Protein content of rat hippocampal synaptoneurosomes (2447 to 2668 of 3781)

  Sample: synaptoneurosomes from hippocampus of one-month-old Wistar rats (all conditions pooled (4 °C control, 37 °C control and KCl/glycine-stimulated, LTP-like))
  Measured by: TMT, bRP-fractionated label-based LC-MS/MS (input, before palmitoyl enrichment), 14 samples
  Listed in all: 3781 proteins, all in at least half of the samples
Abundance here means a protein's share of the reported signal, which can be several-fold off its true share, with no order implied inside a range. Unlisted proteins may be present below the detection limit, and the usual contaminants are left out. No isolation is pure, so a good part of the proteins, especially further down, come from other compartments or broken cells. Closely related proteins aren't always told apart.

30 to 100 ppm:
gene	protein
A0A0G2JZP9	
A0A0G2K226	
Abca8a	ATP-binding cassette, subfamily A (ABC1), member 8a
Abcb8	Mitochondrial potassium channel ATP-binding subunit
Acads	Short-chain specific acyl-CoA dehydrogenase, mitochondrial
Acin1	Apoptotic chromatin condensation inducer in the nucleus
Adam10	Disintegrin and metalloproteinase domain-containing protein 10
Adcy5	Adenylate cyclase type 5
Adgrb2	Adhesion G protein-coupled receptor B2
Aimp2	Aminoacyl tRNA synthase complex-interacting multifunctional protein 2
Aldh1l2	10-formyltetrahydrofolate dehydrogenase
Arcn1	Coatomer subunit delta
Asl	Argininosuccinate lyase
Atat1	Alpha-tubulin N-acetyltransferase 1
Atg3	Ubiquitin-like-conjugating enzyme ATG3
Atg9a	Autophagy-related protein 9A
Aup1	Lipid droplet-regulating VLDL assembly factor AUP1
Bag2	
Bltp3b	Bridge-like lipid transfer protein family member 3B
Bpnt2	Golgi-resident adenosine 3',5'-bisphosphate 3'-phosphatase
Cadps	
Cadps2	Calcium dependent secretion activator 2
Camsap1	Calmodulin-regulated spectrin-associated protein 1
Carm1	Translocase of inner mitochondrial membrane 29
Cars2	Probable cysteine--tRNA ligase, mitochondrial
Ccdc22	Coiled-coil domain-containing protein 22
Cd82	CD82 antigen
Cdc5l	Cell division cycle 5-like protein
Cdkl5	Cyclin-dependent kinase-like 5
Cenpv	Centromere protein V
Cfap418	Cilia- and flagella-associated protein 418
Chmp1b2	Charged multivesicular body protein 1B2
Clybl	Citramalyl-CoA lyase, mitochondrial
Cmbl	Carboxymethylenebutenolidase homolog
Cnpy3	Protein canopy homolog 3
Comtd1	Catechol-O-methyltransferase domain containing 1
Cpq	Carboxypeptidase Q
Csnk1a1	Casein kinase I isoform alpha
Cux1	Homeobox protein cut-like 1
Cyld	Ubiquitin carboxyl-terminal hydrolase CYLD
Cyp2d4/Cyp2d3	Cytochrome P450 2D4
Cyp7b1	25-hydroxycholesterol 7-alpha-hydroxylase
Czib	CXXC motif containing zinc binding protein
Dhrs7b	Dehydrogenase/reductase SDR family member 7B
Dhx30	ATP-dependent RNA helicase DHX30
Diablo	Diablo IAP-binding mitochondrial protein
Dip2b	Disco-interacting protein 2 homolog B
Dis3l2	DIS3-like exonuclease 2
Dmd	Dystrophin
Dnajb14	DnaJ homolog subfamily B member 14
Dtd1	D-tyrosyl-tRNA(Tyr) deacylase
Edf1	Endothelial differentiation-related factor 1
Eif2ak2	Interferon-induced, double-stranded RNA-activated protein kinase
Eif4a3	Eukaryotic initiation factor 4A-III
Eif4g2	
Elavl4	ELAV-like protein 4
Eloc	Elongin-C
Emd	Emerin
Eml2	Echinoderm microtubule-associated protein-like 2
Ephb3	Receptor protein-tyrosine kinase
Fbxo3	F-box only protein 3
Fibp	Fibp protein
Flnc	Filamin-C
Gatm	Glycine amidinotransferase, mitochondrial
Glrx5	Glutaredoxin-related protein 5, mitochondrial
Gmpr2	GMP reductase
Gna14	Guanine nucleotide-binding protein subunit alpha
Gosr1	Golgi SNAP receptor complex member 1
Gpaa1	GPI-anchor transamidase component GPAA1
Gpcpd1	Glycerophosphocholine phosphodiesterase GPCPD1
Gpt	Alanine aminotransferase 1
Gpt2	alanine transaminase
Grin2a	Glutamate receptor ionotropic, NMDA 2A
Gucy1b1	Guanylate cyclase soluble subunit beta-1
Hecw2	HECT-type E3 ubiquitin transferase
Hid1	HID1 domain containing
Hint3	Adenosine 5'-monophosphoramidase HINT3
Hip1	Huntingtin interacting protein 1
Hmgcs2	Hydroxymethylglutaryl-CoA synthase, mitochondrial
Hnrnph3	Heterogeneous nuclear ribonucleoprotein H3
Homer2	Homer protein homolog 2
Ilk	Scaffold protein ILK
Inpp5a	Inositol polyphosphate-5-phosphatase A
Irgq	
Itgb2	Integrin beta
Jph3	Junctophilin
Kcnj3	G protein-activated inward rectifier potassium channel 1
Kcnq2	Potassium voltage-gated channel subfamily KQT member 2
Kpna3	Importin subunit alpha
Kyat1	Kynurenine--oxoglutarate transaminase 1
LOC681355	
Lrrc8d	Volume-regulated anion channel subunit LRRC8D
Lrrfip1	Leucine-rich repeat flightless-interacting protein 1
Lrrfip2	Leucine-rich repeat flightless-interacting protein 2
Lsm8	
Lypla1	Acyl-protein thioesterase 1
Map2k2	Dual specificity mitogen-activated protein kinase kinase 2
Map7d2	MAP7 domain-containing protein 2
Mast1	Microtubule-associated serine/threonine-protein kinase 1
Miga2	Mitoguardin 2
Mrpl11	Large ribosomal subunit protein uL11m
Mrpl20	
Mrps15	Small ribosomal subunit protein uS15m
Mrps2	Mitochondrial ribosomal protein S2
Mrps23	Small ribosomal subunit protein mS23
Mrps30	Mitochondrial ribosomal protein S30
Msmo1	Methylsterol monooxygenase 1
Mtch2	Mitochondrial carrier 2
Mtss2	MTSS I-BAR domain containing 2
Mtx3	
Mvp	Major vault protein
Myg1	MYG1 exonuclease
Naa15	N(alpha)-acetyltransferase 15, NatA auxiliary subunit
Nbas	NBAS subunit of NRZ tethering complex
Ndufaf1	Complex I intermediate-associated protein 30, mitochondrial
Ndufaf2	NADH:ubiquinone oxidoreductase complex assembly factor 2
Nell2	Protein kinase C-binding protein NELL2
Nfu1	NFU1 iron-sulfur cluster scaffold homolog, mitochondrial
Nrbp2	Nuclear receptor binding protein 2
Nubp1	Cytosolic Fe-S cluster assembly factor NUBP1
Nudcd2	NudC domain-containing protein 2
Nup35	Nucleoporin NUP35
Os9	Protein OS-9
Osbp2	Oxysterol-binding protein
Pcdh10	Protocadherin 10
Pde4a	3',5'-cyclic-AMP phosphodiesterase 4A
Pdzd8	PDZ domain-containing protein 8
Pex3	Peroxisomal biogenesis factor 3
Pfas	Phosphoribosylformylglycinamidine synthase
Pfdn1	Prefoldin subunit 1
Pgm2	Phosphoglucomutase 2
Pick1	PRKCA-binding protein
Plcl2	Phosphoinositide phospholipase C
Pnpla8	Calcium-independent phospholipase A2-gamma
Pnpo	Pyridoxine-5'-phosphate oxidase
Poglut1	Protein O-glucosyltransferase 1
Ppfia4	Liprin-alpha-4
Ppp1cb	Serine/threonine-protein phosphatase PP1-beta catalytic subunit
Ppp1r14a	Protein phosphatase 1 regulatory subunit 14A
Ppp2r5a	Serine/threonine-protein phosphatase 2A 56 kDa regulatory subunit
Praf2	PRA1 family protein
Prdx4	Peroxiredoxin-4
Psd2	Pleckstrin and Sec7 domain containing 2
Psmg1	Proteasome assembly chaperone 1
Ptgds	Prostaglandin-H2 D-isomerase
Ptp4a2/Ptp4a1	Protein tyrosine phosphatase type IVA 2
Ptpmt1	Phosphatidylglycerophosphatase and protein-tyrosine phosphatase 1
Puf60	Poly(U)-binding-splicing factor PUF60
Rab30	RAB30, member RAS onco family
Rap2c	Ras-related protein Rap-2
Rb1cc1	RB1-inducible coiled-coil protein 1
Rbfox2	RNA binding protein fox-1 homolog 2
Reep1	Receptor expression-enhancing protein
Rgs12	Regulator of G-protein signaling 12
Rpl10	Large ribosomal subunit protein uL16
Rpl18a	Large ribosomal subunit protein eL20
Rpl30	Large ribosomal subunit protein eL30
Rpl36a	Large ribosomal subunit protein eL42
Rps20	Small ribosomal subunit protein uS10
Rps23	Small ribosomal subunit protein uS12
Rps28	Small ribosomal subunit protein eS28
Rps29	Small ribosomal subunit protein uS14
Rps6ka5	non-specific serine/threonine protein kinase
RT1-A1	RT1 class I histocompatibility antigen, AA alpha chain
Rtkn	Rhotekin
Saraf	Store-operated calcium entry-associated regulatory factor
Scarb2	Lysosome membrane protein 2
Scrn3	Secernin 3
Sec11c	Signal peptidase complex catalytic subunit SEC11C
Selenbp1	Methanethiol oxidase
Sema4d	Semaphorin 4D
Sema6d	Semaphorin-6D
Serpini1	Neuroserpin
Sgtb	Small glutamine-rich tetratricopeptide repeat-containing protein beta
Sidt1	SID1 transmembrane family member 1
Sipa1l3	Signal-induced proliferation-associated 1 like 3
Skic2	SKI2 subunit of superkiller complex
Skic3	SKI3 subunit of superkiller complex
Slc22a23	Solute carrier family 22 member 23
Slc24a4	Slc24a4 protein
Slc25a23	Mitochondrial adenyl nucleotide antiporter SLC25A23
Slc7a10	Solute carrier family 7 member 10
Slco3a1	Solute carrier organic anion transporter family member 3A1
Snrpa1	Small nuclear ribonucleoprotein polypeptide A'
Snrpd2	Small nuclear ribonucleoprotein Sm D2
Snx30	Sorting nexin-30
Sord	Sorbitol dehydrogenase
Spag9	C-Jun-amino-terminal kinase-interacting protein 4
Spast	Spastin
Srm	Spermidine synthase
Srpk2	non-specific serine/threonine protein kinase
Srsf5	Serine/arginine-rich splicing factor 5
Strip1	Striatin-interacting protein 1
Svop	Synaptic vesicle 2-related protein
Syt11	Synaptotagmin-11
Sytl5	Synaptotagmin-like protein 5
Tbc1d17	
Tbrg4	FAST kinase domain-containing protein 4
Tes	Testin
Tiprl	TIP41-like protein
Tmed7	Transmembrane emp24 domain-containing protein 7
Tmem126a	Transmembrane protein 126A
Tmem132b	
Tmem33	Transmembrane protein 33
Tomm34	Mitochondrial import receptor subunit TOM34
Trappc3	Trafficking protein particle complex subunit 3
Trappc8	Trafficking protein particle complex subunit 8
Trim9	E3 ubiquitin-protein ligase TRIM9
Triqk	Triple QxxK/R motif-containing protein
Tsfm	Elongation factor Ts, mitochondrial
Ttll12	Tubulin tyrosine ligase like 12
Txndc12	Thioredoxin domain-containing protein 12
U2surp	U2 snRNP-associated SURP domain containing
Uba6	Ubiquitin-like modifier-activating enzyme 6
Ubac2	Ubiquitin-associated domain-containing protein 2
Ube2z	Ubiquitin-conjugating enzyme E2 Z
Ubqln1	Ubiquilin-1
Uqcc2	Ubiquinol-cytochrome-c reductase complex assembly factor 2
Vps37c	VPS37C subunit of ESCRT-I
Vps50	Syndetin
Washc2	WASH complex subunit 2
Wipf3	WAS/WASL-interacting protein family member 3